**Serum proteome changes in mouse malaria-associated ARDS at day 9 of Plasmodium berghei ANKA infection**

In male DBA/2 mice, Plasmodium berghei ANKA infection can lead to acute respiratory distress syndrome (ARDS), with pleural effusion and edematous, hemorrhagic lungs. Serum from mice diagnosed with ARDS on day 9 after infection was compared with serum from uninfected mice. Serum proteins were precipitated with TCA/acetone to reduce albumin and quantified by label-free mass spectrometry.

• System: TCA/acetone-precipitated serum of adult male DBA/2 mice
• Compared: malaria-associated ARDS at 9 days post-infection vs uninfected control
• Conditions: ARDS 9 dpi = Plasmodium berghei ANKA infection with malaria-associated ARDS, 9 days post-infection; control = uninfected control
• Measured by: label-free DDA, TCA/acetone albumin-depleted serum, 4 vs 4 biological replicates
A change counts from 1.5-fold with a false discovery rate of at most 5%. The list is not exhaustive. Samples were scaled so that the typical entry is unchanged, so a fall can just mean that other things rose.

Of 226 proteins tested, 74 were higher and 67 lower in “ARDS 9 dpi” than in “control”.

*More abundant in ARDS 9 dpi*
• Saa2 Serum amyloid A-2 protein [P05367] [870×, 4/4 agree]
• Orm2 Alpha-1-acid glycoprotein 2 [P07361] [180×, 4/4 agree]
• P01750 Ig heavy chain V region 102 [63×, 4/4 agree]
• Saa1 Serum amyloid A-1 protein [P05366] [46×, 4/4 agree]
• P01660 Ig kappa chain V-III region PC 3741/TEPC 111 [41×, 4/4 agree]
• P01665 Ig kappa chain V-III region PC 7043 [33×, 4/4 agree]
• P01663 Ig kappa chain V-III region PC 4050 [30×, 4/4 agree]
• P18528 Ig heavy chain V region 6.96 [22×, 4/4 agree]
• P18524 Ig heavy chain V region RF [21×, 4/4 agree]
• P01671 Ig kappa chain V-III region PC 7175 [21×, 4/4 agree]
• Ighg2a Immunoglobulin heavy constant gamma 2A [P01865] [17×, 4/4 agree]
• Ighg2b Immunoglobulin heavy constant gamma 2B [P01867] [17×, 4/4 agree]
• P01644 Ig kappa chain V-V region HP R16.7 [16×, 4/4 agree]
• Ldha L-lactate dehydrogenase A chain [P06151] [14×, 4/4 agree]
• H2-L H-2 class I histocompatibility antigen, L-D alpha chain [P01897] [14×, 4/4 agree]
• H2-Q8 H-2 class I histocompatibility antigen, Q8 alpha chain [P14430] [12×, 4/4 agree]
• Hspa8 Heat shock cognate 71 kDa protein [P63017] [12×, 4/4 agree]
• P01636 Ig kappa chain V-V region MOPC 149 [10×, 4/4 agree]
• Ca2 Carbonic anhydrase 2 [P00920] [9.7×, 4/4 agree]
• Pla2g7 Platelet-activating factor acetylhydrolase [Q60963] [8.3×, 4/4 agree]
• H2-K1 H-2 class I histocompatibility antigen, K-D alpha chain [P01902] [8.3×, 4/4 agree]
• Ctss Cathepsin S [O70370] [8.3×, 4/4 agree]
• P06330 Ig heavy chain V region AC38 205.12 [7.9×, 4/4 agree]
• Actb Actin, cytoplasmic 1 [P60710] [7.7×, 4/4 agree]
• Lbp Lipopolysaccharide-binding protein [Q61805] [7.3×, 4/4 agree]
• Nme2 Nucleoside diphosphate kinase B [Q01768] [6.8×, 4/4 agree]
• H2-D1 H-2 class I histocompatibility antigen, D-K alpha chain [P14426] [6.8×, 4/4 agree]
• Igkv12-41 Immunoglobulin kappa chain variable 12-41 [P01635] [6.5×, 4/4 agree]
• Lap3 Cytosol aminopeptidase [Q9CPY7] [6.5×, 4/4 agree]
• Acta1 Actin, alpha skeletal muscle [P68134] [6.4×, 4/4 agree]
• P01654 Ig kappa chain V-III region PC 2880/PC 1229 [6.4×, 4/4 agree]
• Cat Catalase [P24270] [6.2×, 4/4 agree]
• P03987 Ig gamma-3 chain C region [6.1×, 4/4 agree]
• Igkv9-120 Immunoglobulin kappa chain variable 9-120 [P01639] [5.5×, 4/4 agree]
• P01638 Ig kappa chain V-V region L6 [5.4×, 4/4 agree]
• Psma6 Proteasome subunit alpha type-6 [Q9QUM9] [5.4×, 4/4 agree]
• Eno1 Alpha-enolase [P17182] [5.3×, 4/4 agree]
• Psmb4 Proteasome subunit beta type-4 [P99026] [4.9×, 4/4 agree]
• Pkm Pyruvate kinase PKM [P52480] [4.9×, 4/4 agree]
• Igkv5-48 Immunoglobulin kappa variable 5-48 [P01642] [4.8×, 4/4 agree]
• Psma1 Proteasome subunit alpha type-1 [Q9R1P4] [4.7×, 4/4 agree]
• Serpina3n Serine protease inhibitor A3N [Q91WP6] [4.4×, 4/4 agree]
• Igkc Immunoglobulin kappa constant [P01837] [4.3×, 4/4 agree]
• Psma5 Proteasome subunit alpha type-5 [Q9Z2U1] [4.2×, 4/4 agree]
• P01661 Ig kappa chain V-III region MOPC 63 [4.2×, 4/4 agree]
• Apcs Serum amyloid P-component [P12246] [4×, 4/4 agree]
• Orm1 Alpha-1-acid glycoprotein 1 [Q60590] [4×, 4/4 agree]
• Uba52 Ubiquitin-ribosomal protein eL40 fusion protein [P62984] [3.6×, 4/4 agree]
• P01631 Ig kappa chain V-II region 26-10 [3.3×, 4/4 agree]
• Hspa5 Endoplasmic reticulum chaperone BiP [P20029] [3.2×, 4/4 agree]
• P01786 Ig heavy chain V region MOPC 47A [3.2×, 4/4 agree]
• Psma7 Proteasome subunit alpha type-7 [Q9Z2U0] [3×, 4/4 agree]
• P01657 Ig kappa chain V-III region PC 2413 [3×, 4/4 agree]
• Tgfbi Transforming growth factor-beta-induced protein ig-h3 [P82198] [2.9×, 4/4 agree]
• Cp Ceruloplasmin [Q61147] [2.9×, 4/4 agree]
• Itih3 Inter-alpha-trypsin inhibitor heavy chain H3 [Q61704] [2.8×, 4/4 agree]
• Coro1a Coronin-1A [O89053] [2.8×, 4/4 agree]
• Ambp Protein AMBP [Q07456] [2.7×, 4/4 agree]
• Cycs Cytochrome c, somatic [P62897] [2.7×, 4/4 agree]
• Ighg1 Ig gamma-1 chain C region, membrane-bound form [P01869] [2.5×, 4/4 agree]
• Hpx Hemopexin [Q91X72] [2.5×, 4/4 agree]
• Serpina3m Serine protease inhibitor A3M [Q03734] [2.4×, 4/4 agree]
• P01723 Ig lambda-1 chain V region [2.2×, 4/4 agree]
• Hrg Histidine-rich glycoprotein [Q9ESB3] [2.2×, 4/4 agree]
• Cpb2 Carboxypeptidase B2 [Q9JHH6] [2.2×, 4/4 agree]
• P01630 Ig kappa chain V-II region 7S34.1 [2.1×, 4/4 agree]
• Apod Apolipoprotein D [P51910] [2×, 4/4 agree]
• P01803 Ig heavy chain V region AMPC1 [1.9×, 4/4 agree]
• P01843 Ig lambda-1 chain C region [1.9×, 4/4 agree]
• P01807 Ig heavy chain V region X44 [1.8×, 4/4 agree]
• Serping1 Plasma protease C1 inhibitor [P97290] [1.6×, 4/4 agree]
• P01878 Ig alpha chain C region [1.5×, 4/4 agree]

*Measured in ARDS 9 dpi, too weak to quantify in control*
• Lcn2 Neutrophil gelatinase-associated lipocalin [P11672] [4/4 replicates]
• Saa3 Serum amyloid A-3 protein [P04918] [4/4 replicates]

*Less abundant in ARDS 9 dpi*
• Mup2 Major urinary protein 2 [P11589] [40×, 4/4 agree]
• Mup17 Major urinary protein 17 [B5X0G2] [32×, 4/4 agree]
• Lifr Leukemia inhibitory factor receptor [P42703] [24×, 4/4 agree]
• Proz Vitamin K-dependent protein Z [Q9CQW3] [22×, 4/4 agree]
• Hp Haptoglobin [Q61646] [17×, 4/4 agree]
• Igfals Insulin-like growth factor-binding protein complex acid labile subunit [P70389] [8.7×, 4/4 agree]
• Apoc2 Apolipoprotein C-II [Q05020] [7×, 4/4 agree]
• Apoa2 Apolipoprotein A-II [P09813] [6.3×, 4/4 agree]
• Fbln1 Fibulin-1 [Q08879] [6×, 4/4 agree]
• Mbl2 Mannose-binding protein C [P41317] [5.7×, 4/4 agree]
• Fcn1 Ficolin-1 [O70165] [5×, 4/4 agree]
• Cfp Properdin [P11680] [4.9×, 4/4 agree]
• Serpina6 Corticosteroid-binding globulin [Q06770] [4.7×, 4/4 agree]
• F10 Coagulation factor X [O88947] [4.3×, 4/4 agree]
• C1qb Complement C1q subcomponent subunit B [P14106] [4.3×, 4/4 agree]
• C1qa Complement C1q subcomponent subunit A [P98086] [4.2×, 4/4 agree]
• Ces1c Carboxylesterase 1C [P23953] [4.1×, 4/4 agree]
• Mmrn1 Multimerin-1 [B2RPV6] [4.1×, 4/4 agree]
• Afm Afamin [O89020] [4×, 4/4 agree]
• Sod3 Extracellular superoxide dismutase [Cu-Zn] [O09164] [3.9×, 4/4 agree]
• Cfd Complement factor D [P03953] [3.9×, 4/4 agree]
• C1s1 Complement C1s-1 subcomponent [Q8CG14] [3.8×, 4/4 agree]
• C9 Complement component C9 [P06683] [3.8×, 4/4 agree]
• Gsn Gelsolin [P13020] [3.7×, 4/4 agree]
• Apoc3 Apolipoprotein C-III [P33622] [3.7×, 4/4 agree]
• C8b Complement component C8 beta chain [Q8BH35] [3.6×, 4/4 agree]
• Il1rap Interleukin-1 receptor accessory protein [Q61730] [3.6×, 4/4 agree]
• C8a Complement component C8 alpha chain [Q8K182] [3.4×, 4/4 agree]
• H2-Q10 H-2 class I histocompatibility antigen, Q10 alpha chain [P01898] [3.3×, 4/4 agree]
• Mbl1 Mannose-binding protein A [P39039] [3.2×, 4/4 agree]
• C8g Complement component C8 gamma chain [Q8VCG4] [3.2×, 4/4 agree]
• Cpn1 Carboxypeptidase N catalytic chain [Q9JJN5] [3.1×, 4/4 agree]
• Serpina1a Alpha-1-antitrypsin 1-1 [P07758] [3×, 4/4 agree]
• Klkb1 Plasma kallikrein [P26262] [2.9×, 4/4 agree]
• Efemp1 EGF-containing fibulin-like extracellular matrix protein 1 [Q8BPB5] [2.8×, 4/4 agree]
• Apoc4 Apolipoprotein C-IV [Q61268] [2.8×, 4/4 agree]
• C1ra Complement C1r-A subcomponent [Q8CG16] [2.7×, 4/4 agree]
• Cpn2 Carboxypeptidase N subunit 2 [Q9DBB9] [2.6×, 4/4 agree]
• Gp1ba Platelet glycoprotein Ib alpha chain [O35930] [2.6×, 4/4 agree]
• Pon1 Serum paraoxonase/arylesterase 1 [P52430] [2.6×, 4/4 agree]
• Hgfac Hepatocyte growth factor activator serine protease [Q9R098] [2.5×, 4/4 agree]
• Adipoq Adiponectin [Q60994] [2.5×, 4/4 agree]
• Selenop Selenoprotein P [P70274] [2.4×, 4/4 agree]
• Ttr Transthyretin [P07309] [2.4×, 4/4 agree]
• Serpinc1 Antithrombin-III [P32261] [2.3×, 4/4 agree]
• Marcks Myristoylated alanine-rich C-kinase substrate [P26645] [2.2×, 4/4 agree]
• Egfr Epidermal growth factor receptor [Q01279] [2.2×, 4/4 agree]
• Rbp4 Retinol-binding protein 4 [Q00724] [2.1×, 4/4 agree]
• Mug1 Murinoglobulin-1 [P28665] [2.1×, 4/4 agree]
• F13b Coagulation factor XIII B chain [Q07968] [2.1×, 4/4 agree]
• Plg Plasminogen [P20918] [2×, 4/4 agree]
• Habp2 Factor VII-activating protease [Q8K0D2] [1.9×, 4/4 agree]
• Serpinf2 Alpha-2-antiplasmin [Q61247] [1.9×, 4/4 agree]
• Vcam1 Vascular cell adhesion protein 1 [P29533] [1.9×, 4/4 agree]
• Alb Albumin [P07724] [1.8×, 4/4 agree]
• Spp2 Secreted phosphoprotein 24 [Q8K1I3] [1.8×, 4/4 agree]
• Serpina1b Alpha-1-antitrypsin 1-2 [P22599] [1.8×, 4/4 agree]
• F2 Prothrombin [P19221] [1.8×, 4/4 agree]
• C3 Complement C3 [P01027] [1.8×, 4/4 agree]
• Apom Apolipoprotein M [Q9Z1R3] [1.7×, 4/4 agree]
• Gc Vitamin D-binding protein [P21614] [1.7×, 4/4 agree]
• Serpina3k Serine protease inhibitor A3K [P07759] [1.7×, 4/4 agree]
• Masp1 Mannan-binding lectin serine protease 1 [P98064] [1.7×, 4/4 agree]
• Pltp Phospholipid transfer protein [P55065] [1.6×, 4/4 agree]
• B2m Beta-2-microglobulin [P01887] [1.6×, 4/4 agree]
• Pzp Pregnancy zone protein [Q61838] [1.6×, 4/4 agree]
• Vtn Vitronectin [P29788] [1.5×, 4/4 agree]

Besides the acute-phase proteins serum amyloid A and alpha-1-acid glycoprotein 2, many immunoglobulin variable regions and IgG2a/IgG2b constant regions are raised, reflecting the humoral response to the parasite. Several class I MHC heavy chains also increase. On the other side, haptoglobin, the major urinary proteins and a number of complement components (C1q, C8, C9, properdin, factor D) decrease, consistent with consumption and reduced liver output during severe infection.